# Protein content of human HEK293T cell tryptic digest at a 500 ng injection load [1-207 of 2908]

HEK293T is a human embryonic kidney-derived cell line that carries the SV40 large T antigen and is widely used for protein expression. Whole-cell tryptic peptides were injected at 500 ng, the highest load in a dilution series used to benchmark data-independent acquisition workflows. Proteins were quantified label-free with EncyclopeDIA, using a spectral library built by gas-phase fractionation.

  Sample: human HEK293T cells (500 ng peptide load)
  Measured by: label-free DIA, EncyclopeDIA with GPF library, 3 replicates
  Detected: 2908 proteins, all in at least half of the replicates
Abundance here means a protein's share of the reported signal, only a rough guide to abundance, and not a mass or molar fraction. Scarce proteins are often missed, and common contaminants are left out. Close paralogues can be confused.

  PRDX6 [P30041]	1.2%
  VIM [P08670]	1.2%
  PPIA [P62937]	1%
  EEF2 [P13639]	0.93%
  H4C1 [P62805]	0.89%
  HSPA5 [P11021]	0.89%
  ATP5F1B [P06576]	0.84%
  HSPA8 [P11142]	0.73%
  FASN [P49327]	0.72%
  PFN1 [P07737]	0.68%
  PARP1 [P09874]	0.67%
  PRKDC [P78527]	0.65%
  PRDX1 [Q06830]	0.64%
  HSPD1 [P10809]	0.63%
  HSP90AB1 [P08238]	0.58%
  RPS16 [P62249]	0.56%
  TKT [P29401]	0.56%
  HSPA9 [P38646]	0.56%
  CCT3 [P49368]	0.56%
  HNRNPK [P61978]	0.56%
  CCT7 [Q99832]	0.55%
  ALDOA [P04075]	0.54%
  HNRNPA2B1 [P22626]	0.53%
  HSPA1A/HSPA1B [P0DMV8]	0.52%
  SOD1 [P00441]	0.49%
  CCT8 [P50990]	0.49%
  TXN [P10599]	0.47%
  RPS3 [P23396]	0.42%
  FLNA [P21333]	0.42%
  DYNC1H1 [Q14204]	0.42%
  PDIA6 [Q15084]	0.41%
  RPL7A [P62424]	0.41%
  LDHB [P07195]	0.41%
  CKB [P12277]	0.39%
  RPS27A [P62979]	0.39%
  DHX9 [Q08211]	0.39%
  TUBB4B [P68371]	0.39%
  NCL [P19338]	0.38%
  UBA1 [P22314]	0.38%
  SRRM2 [Q9UQ35]	0.37%
  RPS18 [P62269]	0.36%
  PKM [P14618]	0.35%
  KHSRP [Q92945]	0.35%
  RPS14 [P62263]	0.35%
  ATP5F1A [P25705]	0.33%
  PCBP1 [Q15365]	0.33%
  HMGB1 [P09429]	0.32%
  RPS11 [P62280]	0.3%
  RPL12 [P30050]	0.3%
  GANAB [Q14697]	0.3%
  RPL23 [P62829]	0.3%
  SET [Q01105]	0.3%
  H1-2 [P16403]	0.3%
  PHGDH [O43175]	0.29%
  AHCY [P23526]	0.29%
  TPI1 [P60174]	0.28%
  RPN1 [P04843]	0.27%
  ST13 [P50502]	0.27%
  MDH1 [P40925]	0.26%
  RPL13 [P26373]	0.26%
  TCP1 [P17987]	0.26%
  EPRS1 [P07814]	0.26%
  MARS1 [P56192]	0.25%
  RPL18 [Q07020]	0.25%
  HSP90AA1 [P07900]	0.25%
  HNRNPM [P52272]	0.25%
  RPL4 [P36578]	0.25%
  MTHFD1 [P11586]	0.25%
  GSTO1 [P78417]	0.24%
  FKBP4 [Q02790]	0.24%
  EIF4A1 [P60842]	0.24%
  RPL7 [P18124]	0.24%
  HSP90B1 [P14625]	0.24%
  DDX17 [Q92841]	0.24%
  HADHB [P55084]	0.23%
  ENO1 [P06733]	0.23%
  PAICS [P22234]	0.22%
  EEF1D [P29692]	0.22%
  IMPDH2 [P12268]	0.22%
  RPS8 [P62241]	0.22%
  DDX21 [Q9NR30]	0.22%
  CALR [P27797]	0.21%
  SRSF3 [P84103]	0.21%
  PGK1 [P00558]	0.21%
  STOML2 [Q9UJZ1]	0.21%
  ALDH18A1 [P54886]	0.21%
  GART [P22102]	0.21%
  RPS19 [P39019]	0.21%
  CCT2 [P78371]	0.21%
  XRCC6 [P12956]	0.2%
  MAP4 [P27816]	0.2%
  PEBP1 [P30086]	0.2%
  FBL [P22087]	0.2%
  RPL22 [P35268]	0.2%
  NACA [E9PAV3]	0.2%
  VCL [P18206]	0.2%
  EEF1G [P26641]	0.2%
  HNRNPU [Q00839]	0.2%
  SF3A1 [Q15459]	0.2%
  CLTC [Q00610]	0.2%
  EFTUD2 [Q15029]	0.19%
  RACK1 [P63244]	0.19%
  CSE1L [P55060]	0.19%
  LDHA [P00338]	0.19%
  PA2G4 [Q9UQ80]	0.19%
  EEF1B2 [P24534]	0.19%
  VARS1 [P26640]	0.19%
  OAT [P04181]	0.18%
  SF3B3 [Q15393]	0.18%
  HSPA4 [P34932]	0.18%
  SNRNP200 [O75643]	0.18%
  SPTAN1 [Q13813]	0.18%
  CANX [P27824]	0.18%
  PARK7 [Q99497]	0.18%
  RCC2 [Q9P258]	0.18%
  CAP1 [Q01518]	0.17%
  MDH2 [P40926]	0.17%
  PLS3 [P13797]	0.17%
  SSRP1 [Q08945]	0.17%
  RPLP0/RPLP0P6 [P05388]	0.17%
  TRIM28 [Q13263]	0.17%
  HMGB3 [O15347]	0.17%
  TLN1 [Q9Y490]	0.17%
  UBE2V1 [Q13404]	0.17%
  ATP1A1 [P05023]	0.17%
  FUS [P35637]	0.17%
  XRCC5 [P13010]	0.17%
  SARS1 [P49591]	0.17%
  PSMA1 [P25786]	0.17%
  TCOF1 [Q13428]	0.16%
  PSMA5 [P28066]	0.16%
  VCP [P55072]	0.16%
  ACTB/ACTG1 [P60709]	0.16%
  EIF4G1 [Q04637]	0.16%
  EIF3A [Q14152]	0.16%
  MYH9 [P35579]	0.16%
  ARHGDIA [P52565]	0.16%
  ILF2 [Q12905]	0.16%
  PDHA1 [P08559]	0.16%
  NASP [P49321]	0.16%
  FUBP1 [Q96AE4]	0.16%
  MYH10 [P35580]	0.15%
  RSL1D1 [O76021]	0.15%
  RANBP1 [P43487]	0.15%
  ACTN4 [O43707]	0.15%
  PTBP1 [P26599]	0.15%
  ILF3 [Q12906]	0.15%
  EWSR1 [Q01844]	0.15%
  PRMT1 [Q99873]	0.15%
  MCM2 [P49736]	0.15%
  RPL5 [P46777]	0.15%
  PRKCSH [P14314]	0.15%
  SERBP1 [Q8NC51]	0.15%
  GTF2I [P78347]	0.15%
  LARS1 [Q9P2J5]	0.15%
  IPO5 [O00410]	0.15%
  RCC1 [P18754]	0.15%
  CCT4 [P50991]	0.15%
  HCFC1 [P51610]	0.15%
  RPSA [P08865]	0.14%
  ACP1 [P24666]	0.14%
  DDX3X [O00571]	0.14%
  GPI [P06744]	0.14%
  YARS1 [P54577]	0.14%
  HADHA [P40939]	0.14%
  GARS1 [P41250]	0.14%
  RANBP2 [P49792]	0.14%
  TOP1 [P11387]	0.14%
  FLNB [O75369]	0.14%
  TPR [P12270]	0.13%
  UQCRC1 [P31930]	0.13%
  ATP2A2 [P16615]	0.13%
  PMPCB [O75439]	0.13%
  ACTR3 [P61158]	0.13%
  H2AC4/H2AC25/H2AC6 [P04908]	0.13%
  SUPT16H [Q9Y5B9]	0.13%
  MTPN [P58546]	0.13%
  DDB1 [Q16531]	0.13%
  PPAT [Q06203]	0.13%
  STRBP [Q96SI9]	0.13%
  SMC3 [Q9UQE7]	0.13%
  MCM7 [P33993]	0.12%
  TMPO [P42167]	0.12%
  MCM5 [P33992]	0.12%
  SRSF1 [Q07955]	0.12%
  EIF3C [Q99613]	0.12%
  DHX30 [Q7L2E3]	0.12%
  AIFM1 [O95831]	0.12%
  CISD2 [Q8N5K1]	0.12%
  DDX39B [Q13838]	0.12%
  RPS17 [P08708]	0.12%
  TUFM [P49411]	0.12%
  IGF2BP3 [O00425]	0.12%
  PRPF8 [Q6P2Q9]	0.12%
  RPS6 [P62753]	0.12%
  QARS1 [P47897]	0.12%
  PSMD1 [Q99460]	0.12%
  CCT5 [P48643]	0.11%
  PSMD2 [Q13200]	0.11%
  IARS2 [Q9NSE4]	0.11%
  PABPC1 [P11940]	0.11%
  EIF5B [O60841]	0.11%
  RPL30 [P62888]	0.11%
  FKBP1A [P62942]	0.11%
  HNRNPC [P07910]	0.11%
  RPS12 [P25398]	0.11%
  DHX15 [O43143]	0.11%

Near the top are abundant cytosolic and organellar housekeeping proteins: ER and cytosolic chaperones (HSPA5, HSPA8, HSP90AB1), chaperonin CCT subunits, mitochondrial HSPD1 and ATP synthase, ribosomal proteins, and glycolytic enzymes such as ALDOA and PKM. Vimentin and brain-type creatine kinase (CKB) rank high, which fits this line's known expression. Values are each protein's share of the total intensity, not absolute amounts, and reflect this software's protein-level intensities, so they may not match true amounts exactly.